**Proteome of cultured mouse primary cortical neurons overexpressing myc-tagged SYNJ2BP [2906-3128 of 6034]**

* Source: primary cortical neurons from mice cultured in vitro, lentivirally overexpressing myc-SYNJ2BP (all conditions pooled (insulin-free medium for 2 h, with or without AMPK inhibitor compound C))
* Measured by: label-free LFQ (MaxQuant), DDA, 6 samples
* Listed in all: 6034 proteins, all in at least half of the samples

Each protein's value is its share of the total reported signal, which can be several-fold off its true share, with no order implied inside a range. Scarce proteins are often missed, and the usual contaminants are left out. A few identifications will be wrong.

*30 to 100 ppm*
* Aaas
* Abcf2
* Abhd11
* Ablim2
* Acsbg1
* Acsf2
* Actr3b
* Akap8l
* Akr1b8/Akr1b7
* Alg10b
* Ankib1
* Ankrd46
* Anxa5
* Ap3m2
* Apba1
* Aplp2
* Arg2
* Arid1b
* Arl10
* Atp2c1
* B3galt6
* Babam1
* Bad
* Baiap2
* Bltp1
* Brd2
* Brsk2
* C2cd2l
* Cacnb1
* Camk1d
* Camkk2
* Camsap1
* Ccny
* Cdc16
* Chchd4
* Clstn3
* Cmip
* Cnot3
* Coasy
* Coro2b
* Coro7
* Cox20
* Cox7a2l
* Cstf3
* Ctsl
* Cul4b
* Cux1
* Dctn5
* Ddx18
* Ddx41
* Dguok
* Dhodh
* Diablo
* Diaph2
* Dicer1
* Dlg1
* Dmtn
* Dnajc8
* Dock3
* Ech1
* Elmo2
* Emc10
* Erlin1
* Ero1a
* Fam169a
* Fam234b
* Fermt2
* Fgd4
* Fndc3a
* Fut8
* Gcdh
* Get4
* Ghitm
* Gid8
* Glb1
* Gldc
* Gmds
* Golga3
* Golim4
* Golph3
* Gorasp1
* Gpc4
* Gpx4
* Gripap1
* Grk6
* Gtpbp4
* Hbs1l
* Hecw1
* Hexb
* Hikeshi
* Hmgn3
* Imp3
* Impdh1
* Isca2
* Itm2c
* Jakmip2
* Kdelr1/Kdelr2
* Lemd2
* Lemd3
* Lrch2
* Lrrc57
* Lrrfip2
* Lyar
* Lyrm7
* Macrod1
* Macrod2
* Mad1l1
* Mau2
* Mrpl53
* Mrps11
* Mtmr7
* Mturn
* Mvb12b
* Mycbp2
* Myl6b
* Nacad
* Nadk2
* Nck2
* Ndc1
* Ndel1
* Ndufaf1
* Nipbl
* Nisch
* Nucb2
* Nudt16l1
* Nup214
* Nup58
* Osbpl11
* P4ha1
* Pacsin1
* Pak5
* Pbx1
* Pcdh8
* Pgp
* Phf6
* Pitpnm2
* Plpbp
* Pmm2
* Podxl2
* Polr2c
* Polr2e
* Polr2m
* Ppp1r12a
* Prepl
* Prpf38a
* Prpsap1
* Prxl2b
* Pten
* Ptk2
* Ptpn23
* Ptprt
* Pum2
* Rabgap1l
* Rai1
* Rap1gap
* Rapgef1
* Rapgef2
* Raph1
* Rbm27
* Rbp1
* Rnf2
* Rpf2
* Sart3
* Sdr39u1
* Seh1l
* Selenot
* Senp3
* Shoc2
* Sipa1l2
* Sirt5
* Skic8
* Slc12a2
* Slc16a1
* Slc25a17
* Slc29a2
* Slc6a17
* Smad4
* Smdt1
* Sorbs2
* Sorcs2
* Srp19
* Ss18l1
* Strip1
* Stx5
* Sun2
* Supt6h
* Synrg
* Syt5
* Tanc2
* Tbcc
* Tceal5
* Tcf4
* Tecpr1
* Terf2
* Tes
* Thumpd1
* Tjp1
* Tmem109
* Tmem165
* Tmem181a
* Tmem205
* Trappc5
* Trappc8
* Tsc2
* Tst
* Ttc5
* Ttc9
* Ttl
* Tuba4a
* Tubb6
* Ube2j1
* Ube4a
* Ube4b
* Usp30
* Usp4
* Vps33a
* Vps33b
* Wiz
* Wnk2
* Xpot
* Yipf4
* Zc3h15
* Znrd2